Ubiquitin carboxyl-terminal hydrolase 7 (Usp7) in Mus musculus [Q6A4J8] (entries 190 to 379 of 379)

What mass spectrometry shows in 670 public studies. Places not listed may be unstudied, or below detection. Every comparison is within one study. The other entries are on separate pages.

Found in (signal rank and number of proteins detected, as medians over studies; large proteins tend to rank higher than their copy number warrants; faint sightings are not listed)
- cortico-hippocampal neurons; no. 1400 of 3800 (1 study)
- kidney; no. 1700 of 5700 (21 studies, middle half 1300 to 2300)
- hematopoietic progenitor cells; no. 1800 of 6600 (1 study)
- cortical thymic epithelial cells; no. 1200 of 2900 (1 study)
- cerebellum; no. 1500 of 4500 (10 studies, middle half 1400 to 1900)
- large intestine; no. 1900 of 7300 (1 study)
- Hepa 1-6 cells; no. 1800 of 6100 (2 studies, 1200 to 2300)
- tenocytes; no. 1800 of 6200 (1 study)
- alveolar macrophages; no. 1400 of 4000 (1 study)
- dentate gyrus; no. 1400 of 3800 (2 studies, 1300 to 1500)
- synovial fluid cells; no. 1300 of 3100 (1 study)
- frontal cortex; no. 1700 of 5400 (2 studies, 1400 to 2100)
- femur; no. 1800 of 6200 (1 study)
- stomach; no. 2100 of 7700 (3 studies, 1500 to 3200)
- forearm bone; no. 1900 of 6400 (1 study)
- small cell lung cancer cells; no. 1800 of 5700 (1 study)
- calvaria; no. 1600 of 4600 (1 study)
- Pfa1 embryonic fibroblasts; no. 1000 of 1900 (1 study)
- cecum; no. 1500 of 4200 (1 study)
- adipose tissue; no. 1900 of 6500 (1 study)
- intestine; no. 1900 of 6000 (4 studies, 620 to 3000)
- fetal liver HSPCs; no. 1500 of 3800 (1 study)
- ventral tegmental area; no. 1400 of 3200 (1 study)
- nucleus pulposus; no. 1600 of 4300 (1 study)
- cortical projection neurons; no. 930 of 1400 (1 study)
- pelvis; no. 1900 of 6100 (1 study)
- submandibular gland; no. 1600 of 3900 (1 study)
- hippocampal CA pyramidal cell layer; no. 1500 of 3800 (1 study)
- Paneth cells; no. 1700 of 4600 (1 study)
- thoracic aorta; no. 2200 of 7900 (1 study)
- alveolar type 2 cells; no. 1500 of 3700 (1 study)
- kidney tubules; no. 2000 of 6100 (2 studies, 1900 to 2100)
- glomerulus; no. 1800 of 5100 (4 studies, 1500 to 4100)
- Hoxb8 progenitor cells; no. 1800 of 4800 (1 study)
- pancreatic epithelial cells; no. 1900 of 5400 (1 study)
- Paneth cells (Mus musculus with Salmonella enterica); no. 1800 of 4600 (1 study)
- back skin dermis; no. 1100 of 1900 (1 study)
- lens fiber cells; no. 1300 of 2300 (1 study)
- blood myeloid cells; no. 2000 of 6000 (1 study)
- peritoneal macrophages; no. 2200 of 6800 (1 study)
- cerebral microvessels; no. 1300 of 2300 (1 study)
- lung adenocarcinoma cells; no. 2000 of 5500 (1 study)
- intestinal organoids; no. 1800 of 4600 (3 studies, 1300 to 1800)
- hypothalamus; no. 2100 of 6200 (6 studies, 1600 to 2200)
- sciatic nerve; no. 2200 of 6700 (4 studies, 1300 to 2500)
- C2C12 cells; no. 2300 of 7200 (1 study)
- AML12 cells; no. 1800 of 4100 (3 studies, 1400 to 2800)
- muscle; no. 1600 of 3500 (2 studies, 1000 to 2200)
- γδT17 cells; no. 2200 of 6100 (1 study)
- TtT/GF cells; no. 1200 of 2000 (1 study)
- Y1 cells; no. 1600 of 3400 (1 study)
- lung tumor-derived cells; no. 1200 of 1800 (1 study)
- sublingual gland; no. 1800 of 3900 (1 study)
- macrophages; no. 2100 of 5500 (2 studies, 2000 to 2200)
- C2C12 myoblasts; no. 1200 of 1700 (1 study)
- gonadal adipose tissue; no. 2300 of 6400 (1 study)
- cultured microglia; no. 2400 of 7000 (1 study)
- lens; no. 1600 of 3100 (2 studies, 1500 to 1700)
- hippocampal slice culture; no. 1200 of 1800 (1 study)
- intestinal epithelial cells; no. 2500 of 7300 (1 study)
- Hoxb8-derived neutrophils; no. 1800 of 3900 (1 study)
- saliva; no. 1500 of 2700 (1 study)
- GT1-7 cells; no. 1800 of 3700 (1 study)
- visceral adipose tissue; no. 2800 of 8700 (1 study)
- brown adipose tissue; no. 2000 of 4700 (7 studies, 780 to 3100)
- liver; no. 2200 of 5300 (63 studies, middle half 1500 to 2700)
- brainstem; no. 2100 of 5000 (2 studies, 1800 to 2400)
- bone marrow-derived dendritic cells; no. 1700 of 3200 (1 study)
- cancer-associated fibroblasts; no. 2200 of 5500 (1 study)
- subcutaneous adipose tissue; no. 2800 of 8700 (1 study)
- heart left ventricle; no. 2000 of 4200 (3 studies, 1300 to 2400)
- tail tendon; no. 1500 of 2300 (1 study)
- cortical GFP-negative cells; no. 1900 of 3900 (2 studies, 1800 to 2100)
- splenic red pulp macrophages; no. 2500 of 6400 (1 study)
- cecal submucosal edema; no. 1400 of 2100 (1 study)
- mast cells; no. 2600 of 6600 (1 study)
- 3T3-L1 adipocytes; no. 1700 of 3000 (1 study)
- colon; no. 2000 of 3900 (9 studies, middle half 1600 to 2100)
- brain endothelial cells; no. 2100 of 4300 (5 studies, 1400 to 2600)
- Hoxb8-FL cells; no. 1600 of 2600 (1 study)
- mixed forebrain culture; no. 1900 of 3300 (1 study)
- heart; no. 2200 of 4600 (17 studies, middle half 1700 to 2800)
- cardiomyocytes; no. 2500 of 5800 (2 studies, 1900 to 3100)
- epididymal white adipose tissue; no. 2400 of 5500 (4 studies, 1800 to 3300)
- gastric epithelial cells; no. 2200 of 4400 (1 study)
- soleus muscle; no. 2300 of 5000 (3 studies, 1900 to 2400)
- left atrium; no. 2400 of 5300 (2 studies)
- right atrium; no. 2500 of 5500 (2 studies, 2400 to 2500)
- circle of Willis; no. 2200 of 4000 (1 study)
- left ventricle; no. 2400 of 4800 (4 studies, 1600 to 2600)
- skeletal muscle; no. 2100 of 3800 (8 studies, middle half 1600 to 2300)
- gonadal white adipocytes; no. 3100 of 7600 (1 study)
- Hoxb8-derived macrophages; no. 2300 of 4300 (1 study)
- right ventricle; no. 2500 of 4900 (2 studies, 2300 to 2600)
- spinal cord; no. 2100 of 3400 (4 studies, 1800 to 2600)
- astrocytes; no. 3000 of 6800 (2 studies, 2700 to 3300)
- C2C12 myotubes; no. 2300 of 3800 (3 studies, 1900 to 2300)
- subcutaneous white adipose tissue; no. 3000 of 6100 (3 studies, 2500 to 3000)
- tendon; no. 2300 of 3600 (1 study)
- reprogrammed hepatocytes; no. 2400 of 3800 (1 study)
- quadriceps muscle; no. 2700 of 4700 (2 studies, 2400 to 2900)
- aorta; no. 2800 of 4800 (1 study)
- pancreatic cancer organoids; no. 2900 of 5100 (1 study)
- gastrocnemius muscle; no. 2600 of 4100 (3 studies, 2200 to 2700)
- calvarial osteoblasts; no. 3000 of 4800 (1 study)
- liver-recruited macrophages; no. 3200 of 4600 (1 study)

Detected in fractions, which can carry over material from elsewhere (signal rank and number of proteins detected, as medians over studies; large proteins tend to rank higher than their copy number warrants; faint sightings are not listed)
- frontal cortex, synaptosomes; no. 160 of 3000 (1 study)
- early differentiated embryonic stem cells, chromatin; no. 290 of 4200 (1 study)
- epiblast stem cells, chromatin; no. 300 of 4000 (1 study)
- cerebral cortex, synaptoneurosomes; no. 470 of 8600 (1 study)
- testis, 80S ribosomes; no. 210 of 1400 (1 study)
- embryonic fibroblasts, chromatin gradient fraction 4; no. 270 of 1900 (1 study)
- embryonic stem cells, chromatin; no. 430 of 4200 (3 studies, 230 to 1200)
- embryonic stem cells, cytosol; no. 390 of 3300 (1 study)
- embryonic stem cells, nuclear extract; no. 410 of 3200 (2 studies, 390 to 420)
- retina outer nuclear layer, outer nuclear layer; no. 420 of 3200 (1 study)
- SCLC cells, extracellular vesicles; no. 350 of 2300 (1 study)
- pachytene/diplotene/diakinesis spermatocytes, chromatin; no. 360 of 2000 (1 study)
- leptotene/zygotene spermatocytes, chromatin; no. 330 of 1700 (1 study)
- induced regulatory T cells, cell surface; no. 430 of 2400 (1 study)
- embryonic stem cells, nucleus; no. 630 of 4200 (3 studies, 240 to 1300)
- pancreas, soluble fraction; no. 660 of 4000 (1 study)
- primary myoblasts, cytoplasm; no. 680 of 3800 (1 study)
- stem cells, chromatin; no. 760 of 4300 (1 study)
- embryonic stem cells, mitotic chromosomes; no. 650 of 3100 (1 study)
- MH-S cells, extracellular vesicles; no. 820 of 4300 (1 study)
- cerebral cortex, cytosol; no. 1200 of 8200 (1 study)
- bone marrow, cytoplasm; no. 1100 of 7300 (1 study)
- hippocampus, cytosol; no. 1200 of 7800 (1 study)
- pluripotent stem cells, chromatin; no. 1100 of 5600 (1 study)
- mesothelial cells, cytosol; no. 960 of 4200 (1 study)
- pancreatic cancer cells, culture medium; no. 820 of 2800 (1 study)
- spinal cord, insoluble fraction; no. 1000 of 3800 (1 study)
- gastrocnemius muscle, soluble fraction; no. 1100 of 4300 (1 study)
- striatum, synaptosomes; no. 1500 of 7800 (1 study)
- small intestinal epithelial cells, cytosol; no. 1200 of 4900 (1 study)
- C2C12 cells, nucleus; no. 1300 of 5800 (1 study)
- heart left ventricle, soluble fraction; no. 1300 of 5500 (1 study)
- bone marrow neutrophils, neutrophil extracellular traps; no. 1200 of 4600 (1 study)
- gonadal white adipocytes, culture medium; no. 1600 of 6900 (1 study)
- cerebral cortex, synaptosomes; no. 1700 of 6400 (2 studies, 1300 to 2000)
- mesothelial cells, membranes; no. 1600 of 6000 (1 study)
- small intestinal epithelial cells, membranes; no. 1700 of 6400 (1 study)
- liver, cytoplasm; no. 1800 of 6600 (1 study)
- hippocampus, synaptosomes; no. 1700 of 6400 (2 studies, 1200 to 2200)
- brain microvessels, microvascular fragments; no. 2200 of 9100 (1 study)
- bone marrow, membranes; no. 2300 of 8500 (1 study)

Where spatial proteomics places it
- cytosol; RAW264.7 cells

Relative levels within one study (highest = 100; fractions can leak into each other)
- brain 100, kidney 63, liver 53
- thymus 100, spleen 65, lung 5
- microglia 100, cultured microglia 34, BV-2 cells 29
- brain 100, spleen 97, bone marrow 95, small intestine 89, down to subcutaneous white adipose tissue 47
- paw skin 100, dorsal root ganglion 54, sciatic nerve 24, dorsal spinal cord 23
- fractions of 4T1 cells: small extracellular vesicles 100, large extracellular vesicles 79, 2800 g pellet 63, blebbisomes 41, down to motile vesicles 36

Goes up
- secreted proteins in concentrated culture supernatant of mouse 9091 pancreatic cancer cells | trametinib plus nintedanib (3 days) vs untreated | 2.1-fold (n=3)
- secreted proteins in concentrated culture supernatant of mouse 9091 pancreatic cancer cells | trametinib plus nintedanib (7 days) vs untreated | 2.3-fold (n=3)
- mouse NIH-3T3 fibroblasts | valinomycin with oleic acid vs valinomycin alone | 3.5-fold (n=3)

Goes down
- mouse embryonic stem cell-derived gastruloids | 96 h vs 0 h | 1.7-fold (n=3)
- mouse embryonic stem cell-derived gastruloids | 120 h vs 0 h | 1.6-fold (n=3)
- cultured primary mouse mast cells | IL-4 vs untreated | 1.5-fold (n=4)
- cultured primary mouse mast cells | IgE and IL-4 vs untreated | 1.5-fold (n=4)
- mouse NIH-3T3 fibroblasts | valinomycin vs vehicle | 3.5-fold (n=3)
- superior mesenteric artery of 14-week-old mice | smooth muscle-specific LRP1 knockout vs wild type | 1.5-fold (n=4)
- testis of 11-month-old male mice | human aromatase overexpression (AROM+) vs wild type | 1.9-fold (n=3)
- testes of adult mice | Mov10l1 conditional knockout vs littermate control | 1.9-fold (n=5)

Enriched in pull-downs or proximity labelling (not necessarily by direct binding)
- immunoprecipitates from the cytoplasmic fraction of mouse B16 melanoma cells | anti-EZH2 pull-down vs IgG control | quantified only in EZH2 IP (n=3)
- BioID streptavidin pull-downs from cultured mouse cortical neurons | MECP2 BioID pull-down vs luciferase BioID control | 2.1-fold (n=3)
- affinity pull-downs from cultured mouse cells | FUS pull-down vs control pull-down | 2.8-fold (n=4)
- streptavidin pull-downs of EdU-labelled DNA-bound proteins from murine polyomavirus-infected C57 mouse embryonic fibroblasts | EdU pulse-chase (2 h) vs DMSO control with 2 h chase | 11-fold (n=5)
- control-antibody and anti-ESRRB chromatin immunoprecipitates from crosslinked mouse E14 embryonic stem cells | anti-ESRRB IP vs control antibody IP, asynchronous cells | 21-fold (n=3)
- anti-KLF5 and control IgG immunoprecipitations from mouse E14 embryonic stem cells | KLF5 antibody pull-down vs IgG control | quantified only in ESC KLF5 (n=3)
- phagosome lumen proximity-labeling pull-downs from immortalized mouse bone marrow-derived macrophages | HRP-coated E. coli phagosome labeling vs unlabeled E. coli control | 2.3-fold (n=3)
- ChIP pull-downs of crosslinked chromatin from mouse liver | TRF2 ChIP vs IgG ChIP | 2.5-fold (n=4)
- pull-downs with biotinylated peptides from sciatic nerve axoplasm of mice | R3 peptide pull-down vs A3 control peptide pull-down | quantified only in R3 peptide (n=3)
- anti-KLF5 and control IgG immunoprecipitations from mouse trophoblast stem cells | KLF5 antibody pull-down vs IgG control | 7.6-fold (n=3)

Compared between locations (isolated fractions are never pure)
- extracellular vesicles from mouse 4T1 breast cancer cells | MoVes vs small EVs | 2.5-fold lower (n=3)
- extracellular vesicles from mouse 4T1 breast cancer cells | MoVes vs large EVs | 2.5-fold lower (n=3)
- Mus musculus | dorsal spinal cord vs dorsal root ganglia | 2.3-fold lower (n=6)
- Mus musculus | kidney vs brain | 1.6-fold lower (n=2)
- Mus musculus | kidney vs brain | 1.5-fold lower (n=2)
- Mus musculus | liver vs brain | 1.9-fold lower (n=2)
- Mus musculus | liver vs brain | 1.6-fold lower (n=2)
- mouse neural stem cells | nucleus vs whole cell input | 1.5-fold higher (n=4)
- Mus musculus | outer nuclear layer vs photoreceptor segments, in control mice | 3.1-fold higher (n=6)
- Mus musculus | epithelial cell-enriched fraction vs whole jejunum tissue | 1.8-fold lower (n=9)
- Mus musculus T-cell blasts | TIS vs parental cell lysate | 3.6-fold lower (n=3)
- Mus musculus T-cell blasts | exosomes vs parental cell lysate | 3-fold lower (n=3)
- Mus musculus T-cell blasts | exosomes vs parental cell lysate | 14-fold lower (n=3)

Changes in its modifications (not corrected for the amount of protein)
- S10 phosphorylation (UID94605): mouse IB10 embryonic stem cells | 1 Gy X-rays vs unirradiated, 5 min after irradiation | 1.6-fold lower (n=6)
- S6 phosphorylation (UID23890): mouse IB10 embryonic stem cells | 0.1 Gy X-rays vs unirradiated, 0.5 h after irradiation | 1.6-fold higher (n=6)